== Rattus norvegicus Cep170 – Centrosomal protein 170 ==

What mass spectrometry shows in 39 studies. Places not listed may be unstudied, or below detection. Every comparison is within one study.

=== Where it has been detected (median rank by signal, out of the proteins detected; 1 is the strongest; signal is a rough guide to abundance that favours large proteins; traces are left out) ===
nucleus accumbens: no. 930 of 5900 (2 studies, 370 to 1500)
spinal cord: no. 1000 of 6700 (2 studies, 740 to 1300)
cortical neurons: no. 850 of 3300 (2 studies, 650 to 1100)
neurointermediate lobe of pituitary: no. 1300 of 7000 (1 study)
INS-1 cells: no. 1200 of 5000 (1 study)
brain: no. 1600 of 6100 (2 studies)
medial prefrontal cortex: no. 1400 of 4500 (1 study)
cerebellum molecular layer: no. 1600 of 5100 (1 study)
hippocampus: no. 1700 of 5200 (6 studies, 920 to 2700)
cerebral cortex: no. 1500 of 3900 (1 study)
cardiac fibroblasts: no. 1400 of 2800 (1 study)
cerebellar white matter: no. 1800 of 4900 (1 study)
PC12 cells: no. 1700 of 3900 (1 study)
trigeminal ganglion: no. 2000 of 4800 (1 study)
medial amygdala: no. 2000 of 4500 (1 study)
frontal cortex: no. 2200 of 5800 (2 studies, 1700 to 2800)
NR8383 cells: no. 2300 of 6000 (1 study)
cardiomyocytes: no. 1900 of 4000 (3 studies, 1600 to 2100)
heart primordium: no. 2600 of 7200 (1 study)
bone marrow mesenchymal stromal cells: no. 2700 of 7300 (1 study)
primitive heart tube: no. 2900 of 7100 (1 study)
INS-1E cells: no. 3400 of 10000 (1 study)
cardiomyocyte-neuron co-culture: no. 1700 of 2500 (1 study)
R28 cells: no. 2400 of 4200 (1 study)
cultured neuronal cells: no. 3100 of 6300 (1 study)
oligodendrocyte precursor cells: no. 2300 of 3400 (1 study)
atrial cardiomyocytes: no. 2900 of 4400 (1 study)

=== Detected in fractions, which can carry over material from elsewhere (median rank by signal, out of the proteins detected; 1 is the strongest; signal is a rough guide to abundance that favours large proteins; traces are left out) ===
INS-1E cells, nucleus: no. 1300 of 9300 (1 study)
frontal cortex, synaptosomes: no. 1500 of 6700 (1 study)
INS-1E cells, membranes: no. 2400 of 9300 (1 study)

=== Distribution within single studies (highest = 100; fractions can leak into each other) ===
tumor cell spheroids 100, angiotumoroids 69, microvascular fragment spheroids 39
fractions of INS-1E cells: nucleus 100, membranes 28, whole 18, cytoplasm 8

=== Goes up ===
angiotumoroid (tumor cells plus microvascular fragments) vs microvascular fragment spheroid, in angiotumoroids of primary rat breast tumor cells co-cultured with adipose-derived microvascular fragments in low-attachment culture vs spheroids of rat adipose-derived microvascular fragments grown in low-attachment culture: 1.8x (n=4)

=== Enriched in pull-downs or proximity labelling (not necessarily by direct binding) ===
AKAP2 immunoprecipitation vs control IgG, in anti-AKAP2 immunoprecipitations from primary rat cardiac fibroblasts: quantified only in AKAP2 IP (n=3)
wild-type 14-3-3 pull-down vs K49E mutant 14-3-3 pull-down, both with vehicle, in GST-14-3-3 epsilon pull-downs from cortical neuron lysate of embryonic rats: 15x (n=3)
TTBK2 pull-down vs GFP control, in streptavidin pull-downs of biotinylated proteins from cultured rat cortical neurons expressing BioID2 fusions: 14x (n=3)

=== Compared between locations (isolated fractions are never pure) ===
cytoplasm vs total lysate, in Rattus norvegicus INS-1E cells: 3x lower (n=3)
nucleus vs total lysate, in Rattus norvegicus INS-1E cells: 4.8x higher (n=3)

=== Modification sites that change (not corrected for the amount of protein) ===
S20 and/or S23 phosphorylation (D3ZET9): thapsigargin vs untreated, in differentiated rat L6 myotubes: quantified only in thapsigargin (n=4)
S253 phosphorylation (D3ZET9): TPA vs untreated, in differentiated rat L6 myotubes: 1.7x lower (n=3)
S253 phosphorylation (D3ZET9): hyperosmotic stress vs untreated, in differentiated rat L6 myotubes: 2.8x lower (n=3)
S256 phosphorylation (D3ZET9): hyperosmotic stress vs untreated, in differentiated rat L6 myotubes: 3.5x lower (n=3)
S679 phosphorylation (D3ZET9): thapsigargin vs untreated, in differentiated rat L6 myotubes: 5.1x higher (n=4)
S832 phosphorylation (D3ZET9): hyperosmotic stress vs untreated, in differentiated rat L6 myotubes: 3.1x higher (n=3)
S880 phosphorylation (D3ZET9): hyperosmotic stress vs untreated, in differentiated rat L6 myotubes: 1.9x lower (n=3)
S882 phosphorylation (D3ZET9): DNP vs untreated, in differentiated rat L6 myotubes: 2.2x lower (n=4)
S885 phosphorylation (D3ZET9): DNP vs untreated, in differentiated rat L6 myotubes: 2.2x lower (n=4)